Proteins captured by a cysteine-reactive pyridoxal probe P1 (50 µM) in living Staphylococcus aureus USA300

In S. aureus pyridoxal kinase, a cysteine in a flexible lid forms a hemithioacetal with the pyridoxal aldehyde and is required for activity. The probe replaces that aldehyde with an electrophilic trap so that reactive cysteines are captured irreversibly, and an alkyne handle allows later biotinylation. Probe-treated and DMSO-treated cells were lysed, clicked to biotin-azide and enriched on avidin.

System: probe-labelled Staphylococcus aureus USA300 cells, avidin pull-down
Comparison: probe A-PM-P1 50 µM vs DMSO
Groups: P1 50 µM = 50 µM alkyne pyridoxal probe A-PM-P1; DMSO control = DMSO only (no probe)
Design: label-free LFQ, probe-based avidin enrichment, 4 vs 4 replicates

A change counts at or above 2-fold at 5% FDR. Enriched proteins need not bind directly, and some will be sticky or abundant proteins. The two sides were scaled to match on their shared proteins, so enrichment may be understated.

Of 736 proteins compared, 10 were enriched.

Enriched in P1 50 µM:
SAUSA300_1890 Staphopain A [A0A0H2XEH7]	78x, 4/4 agree
SAUSA300_1909 Thioredoxin family protein [A0A0H2XEY2]	10x, 4/4 agree
thiD pyridoxal kinase [A0A0H2XGZ0]	10x, 4/4 agree
ssaA Secretory antigen SsaA [A0A0H2XEL7]	9.6x, 4/4 agree
SAUSA300_2631 Putative N-acetyltransferase [A0A0H2XIG4]	6.6x, 4/4 agree
SAUSA300_2100 Lytic regulatory protein [A0A0H2XJU8]	4x, 4/4 agree
SAUSA300_0307 5'-nucleotidase, lipoprotein e(P4) family [A0A0H2XKC1]	2.9x, 4/4 agree
sle1 N-acetylmuramoyl-L-alanine amidase sle1 [Q2FJH7]	2.8x, 4/4 agree
queH Epoxyqueuosine reductase QueH [A0A0H2XIP6]	2.1x, 4/4 agree
SAUSA300_0382 L-cystine uptake protein TcyP [A0A0H2XGF4]	2.1x, 4/4 agree

These are enrichment values relative to a no-probe pull-down. The cysteine protease staphopain A is captured most strongly, followed by a thioredoxin-family protein and the pyridoxal kinase ThiD, which are all cysteine-containing proteins.